**CELE_T06E6.1 – WD repeat-containing protein 74, Caenorhabditis elegans**

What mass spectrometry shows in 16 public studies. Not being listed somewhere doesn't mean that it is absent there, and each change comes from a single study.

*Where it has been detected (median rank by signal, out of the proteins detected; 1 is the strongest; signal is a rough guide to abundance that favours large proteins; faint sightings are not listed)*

* gonad; rank 770 of 2500 (1 study)
* whole animal; rank 1700 of 5000 (3 studies, 1600 to 2400)
* whole body; rank 1900 of 5100 (4 studies, 1700 to 2200)
* whole organism; rank 2600 of 4800 (4 studies, 2000 to 2900)
* young adult; rank 2800 of 5200 (2 studies, 2500 to 3200)

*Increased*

* tif-1A RNAi vs control RNAi at adult day 12 — whole adult Caenorhabditis elegans worms fed E. coli HT115 — 1.7x (n=5)
* ncl-1 RNAi vs control RNAi at adult day 2 — whole adult Caenorhabditis elegans worms fed E. coli HT115 — 1.8x (n=5)
* ncl-1 RNAi vs control RNAi at adult day 6 — whole adult Caenorhabditis elegans worms fed E. coli HT115 — 2.8x (n=5)
* ncl-1 RNAi vs control RNAi at adult day 12 — whole adult Caenorhabditis elegans worms fed E. coli HT115 — 3.7x (n=5)

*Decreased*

* day 6 vs day 0, wild type — insoluble protein aggregates from Caenorhabditis elegans — 1.7x (n=3)
* added Sip1 vs no added chaperone — soluble fraction of lysate from non-synchronized hsp-17 deletion Caenorhabditis elegans heated at 37 °C — 2x (n=4)
* day 15 vs day 1 of adulthood, wild type — whole adult C. elegans worms — 3.3x (n=4)
* adult day 12 vs adult day 2, both control RNAi — whole adult Caenorhabditis elegans worms fed E. coli HT115 — 2.5x (n=5)

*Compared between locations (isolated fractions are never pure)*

* gonad vs intestine, single-worm tissue — Caenorhabditis elegans — quantified only in gonad, 1 worm (n=6)
* gonad vs intestine, tissue pooled from five worms — Caenorhabditis elegans — 6.4x higher (n=4)